CAMPLR22A2D_LOCUS3277 – 14-3-3 domain-containing protein in Triticum aestivum

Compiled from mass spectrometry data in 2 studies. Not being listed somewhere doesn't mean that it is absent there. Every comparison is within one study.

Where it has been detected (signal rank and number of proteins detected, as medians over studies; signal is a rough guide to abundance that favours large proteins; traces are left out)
- root  #280 of 6100 (1 study)
- wheat flour  #240 of 1900 (1 study)
- sourdough (microbial community with Triticum aestivum)  #470 of 2500 (1 study)
- sourdough bread (microbial community with Triticum aestivum)  #450 of 1800 (1 study)
- yeast bread (Triticum aestivum with Saccharomyces cerevisiae)  #580 of 1400 (1 study)